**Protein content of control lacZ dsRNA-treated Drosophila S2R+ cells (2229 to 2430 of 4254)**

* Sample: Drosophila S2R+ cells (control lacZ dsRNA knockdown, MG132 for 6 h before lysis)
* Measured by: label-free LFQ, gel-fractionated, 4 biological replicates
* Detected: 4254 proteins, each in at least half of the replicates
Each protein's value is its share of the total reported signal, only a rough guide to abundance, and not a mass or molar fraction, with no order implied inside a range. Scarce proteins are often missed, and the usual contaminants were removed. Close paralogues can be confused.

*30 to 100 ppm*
gene_name	protein
Als2	Alsin homolog
AMPKalpha	AMP-activated protein kinase alpha subunit, isoform A
anon-37B-2	Calcium load-activated calcium channel
anon-WO0172774.58	LD47970p
AP-2sigma	Adaptor protein complex 2, sigma subunit
ApepP	Xaa-Pro aminopeptidase ApepP
aru	Arouser, isoform A
BcDNA:AT13539	AT13539p
BcDNA:AT30027	FI08349p
BcDNA:GH19585	GH19585p
Bet3	BET3 ortholog
beta-Man	Beta-Mannosidase, isoform F
Bulli	Regulator of MON1-CCZ1 complex
CAH3	Carbonic anhydrase 3, isoform A
Cbp20	Nuclear cap-binding protein subunit 2
Cchl	Cytochrome c heme lyase, isoform A
cert	Ceramide transfer protein
CG10103	IST1 homolog
CG10550	Uncharacterized protein, isoform B
CG10778	Ditrans,polycis-polyprenyl diphosphate synthase ((2E,6E)-farnesyl diphosphate specific)
CG12259	Protein FAM50 homolog
CG1407	Palmitoyltransferase
CG16985	CG16985 protein
CG17078-RA	Uncharacterized protein, isoform D
CG17202	c-Myc-binding protein homolog
CG17266	Peptidyl-prolyl cis-trans isomerase
CG1737-RA	CG1737, isoform C
Cg17746	protein-serine/threonine phosphatase
CG2396	FI03455p
CG2915-RB	CG2915, isoform A
CG2972	CG2972, isoform A
CG31731	Engulfment ABC transporter in the ovary, isoform B
CG34117	Protein FMC1 homolog
CG34150	Complex III assembly factor LYRM7
CG4036	CG4036, isoform A
CG4239	CG4239, isoform A
CG4266	CG4266, isoform A
CG42788	Uncharacterized protein, isoform C
CG4538-RA	CG4538, isoform A
CG4853-RA	CG4853, isoform C
CG5068	Protein phosphatase methylesterase 1
CG5174	CG5174, isoform H
CG5484-RB	CG5484, isoform B
CG5989	CG5989, isoform C
CG6330-RB	CG6330, isoform A
CG7071	CG7071, isoform A
CG7741	CWF19-like protein 1 homolog
CG7956-RA	CG7956, isoform G
CG7971	CG7971, isoform A
CG8097	CG8097, isoform A
CG8177	Anion exchange protein
CG8549	CG8549, isoform A
CG8963	CG8963, isoform E
CG9018	CG9018, isoform B
CG9132	NECAP-like protein CG9132
CG9643	Protein-lysine N-methyltransferase CG9643
CG9667	CG9667, isoform B
CG9784	CG9784, isoform A
CG9915	CG9915, isoform B
Chrac-14	DNA polymerase epsilon subunit 3
cmb	Combover, isoform A
Cnot4	Cnot 4 homologue, isoform L
Cog7	Conserved oligomeric Golgi complex subunit 7
Cog8	Conserved oligomeric Golgi complex subunit 8
Cont	Contactin
CSN6	COP9 signalosome complex subunit 6
CT28495	GH22994p
CycA	G2/mitotic-specific cyclin-A
Cyp6a17	Probable cytochrome P450 6a17
D1	Chromosomal protein D1
dgt2	Augmin complex subunit dgt2
Dhod	Dihydroorotate dehydrogenase (quinone), mitochondrial
Dlc90F	Dynein light chain Tctex-type
Dmel\CG10184	LD34157p
Dmel\CG10916	LD46221p
Dmel\CG11414	RING-type E3 ubiquitin transferase
Dmel\CG14695	IP09589p
Dmel\CG17187	DnaJ homolog subfamily C member 17
Dmel\CG2931	RNA-binding protein 42
Dmel\CG3008	Serine/threonine-protein kinase RIO3
Dmel\CG3397	GH17980p
Dmel\CG3704	GPN-loop GTPase
Dmel\CG3847	LD24968p
Dmel\CG4041	LD42868p
Dmel\CG6937	RRM domain-containing protein
Dmel\CG8149	LD31448p
Dmel\CG8613	RE10908p
Dmel\CG8768	GH17516p
eas	Ethanolamine kinase
Edem2	alpha-1,2-Mannosidase
EG:8D8.3	Solute carrier family 12 member 8
eIF-1A	Eukaryotic initiation factor 1A, isoform A
eIF2A	Eukaryotic translation initiation factor 2A
elm	Ethanol sensitive with low memory, isoform A
EMC8-9	ER membrane protein complex subunit 8/9 homolog
Fanci	Fanconi anemia group I protein homolog
fd68A	Fork head transcription factor long isoform
GAPsec	TBC1 domain family member 13
gbb	Protein 60A
GckIII	non-specific serine/threonine protein kinase
GluRS-m	Nondiscriminating glutamyl-tRNA synthetase EARS2, mitochondrial
GMF	Glia maturation factor
Gyk	Glycerol kinase, isoform B
Hip1	Huntingtin interacting protein 1
hppy	Mitogen-activated protein kinase kinase kinase kinase
Hsl	Hormone-sensitive lipase ortholog, isoform A
htk	Hat-trick, isoform D
I-2	Inhibitor-2
IntS15	Integrator complex subunit 15
ird1	Vacuolar protein sorting 15, isoform A
l(2)05287	FI12406p
l(2)k14710	Lethal (2) k14710, isoform B
LBR	Lamin-B receptor
Manf	Mesencephalic astrocyte-derived neurotrophic factor homolog
MED18	Mediator of RNA polymerase II transcription subunit 18
Membrin	Probable Golgi SNAP receptor complex member 2
MFS17	Major facilitator superfamily transporter 17, isoform F
Mhcl	Myosin heavy chain-like, isoform A
Mitofilin	MICOS complex subunit Mic60
Mob3	MOB kinase activator-like 3
Moca-cyp	Moca-cyp, isoform A
mPges2	FI02878p
mRpS33	Mitochondrial ribosomal protein S33
mub	Mushroom-body expressed, isoform G
Naa40	N-alpha-acetyltransferase 40
ncm	Pre-mRNA-splicing factor CWC22 homolog
ND-24	NADH dehydrogenase (Ubiquinone) 24 kDa subunit, isoform A
NHP2	H/ACA ribonucleoprotein complex subunit 2
Non1	Nucleolar GTP-binding protein 1
Nubpl	Iron-sulfur cluster transfer protein Nubpl
Nulp1	BcDNA.GH11023
Nup35	Nucleoporin Nup35
Nup44A	Nucleoporin seh1
Ocrl	EG:86E4.5 protein
opm	Opossum, isoform A
Oxp	Oxpecker
p38a	Mitogen-activated protein kinase p38a
par-1	MAP/microtubule affinity-regulating kinase 3
Pbgs	Delta-aminolevulinic acid dehydratase
Pex11	Peroxin 11
Pgam5	Serine/threonine-protein phosphatase Pgam5, mitochondrial
PIG-U	LD37974p
PIP4K	Phosphatidylinositol 5-phosphate 4-kinase, isoform A
pll	Serine/threonine-protein kinase pelle
PolE2	DNA polymerase epsilon subunit 2
Polr1E	LD14127p
Polr2E	DNA-directed RNA polymerases I, II, and III subunit RPABC1
Polr2H	DNA-directed RNA polymerases I, II, and III subunit RPABC3
PolZ1	DNA polymerase zeta catalytic subunit
pr	6-pyruvoyl tetrahydrobiopterin synthase
Prim2	DNA primase large subunit
Psf3	DNA replication complex GINS protein PSF3
Ptp4E	Protein tyrosine phosphatase 4E, isoform B
qkr58E-1	GH05812p
Rab18	GH11193p
Rab30	Ras-related protein Rab-30
Rbpn-5	LD23155p
Rbsn-5	LD29542p
RhoL	Ras-like GTP-binding protein RhoL
Rilpl	RILP-like protein homolog
RnpS1	LD23870p
RpL37-1	Large ribosomal subunit protein eL37A
RpL37A	Large ribosomal subunit protein eL43
RpLP0-like	Ribosome assembly factor mrt4
Rtc1	Probable RNA 3'-terminal phosphate cyclase-like protein
scaf6	LD21442p
scny	Ubiquitin carboxyl-terminal hydrolase 36
sea	Citrate transport protein
Sec61beta	Protein transport protein Sec61 subunit beta
Sep15	Selenoprotein F
SLC46	Probable peptidoglycan muropeptide transporter SLC46
Slimp	Serine--tRNA synthetase-like protein Slimp
Snp	3'-5' exonuclease Snipper
snz	FI21262p1
Spn42Da	IP16419p
Sras	CAAX prenyl protease 2
Srrm1	Serine/arginine repetitive matrix protein 1
Ssu72	Ssu72 CTD phosphatase, isoform B
Su(dx)	E3 ubiquitin-protein ligase Su(dx)
Su(var)2-10	LD27861p
Sur-8	Leucine-rich repeat protein soc-2 homolog
Syx8	Syntaxin 8
T3dh	Probable hydroxyacid-oxoacid transhydrogenase, mitochondrial
TBC1D23	TBC1 domain family member 23
Tmem131	Transmembrane protein 131 homolog
Trmt112	Multifunctional methyltransferase subunit TRM112-like protein
trr	Histone-lysine N-methyltransferase trr
TyrRS-m	Tyrosine--tRNA ligase, mitochondrial
Ubc7	Ubiquitin-conjugating enzyme E2 G2
Ugt35A1	LD21102p
uzip	Protein unzipped
Vps16B	Vacuolar protein sorting-associated protein 16B
Vps2	RH72336p
Vps8	Vacuolar protein sorting-associated protein 8 homolog
wap	DDB1- and CUL4-associated factor 7
wmd	Serine-threonine kinase receptor-associated protein
Xpac	DNA repair protein complementing XP-A cells homolog

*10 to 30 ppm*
gene	protein_name
ced-6	PTB domain-containing adapter protein ced-6
cp309	Pericentrin-like protein, isoform M
Dmel\CG3448	RE59279p
Drice	Caspase drICE
Klp31E	Kinesin-like protein at 31E, isoform E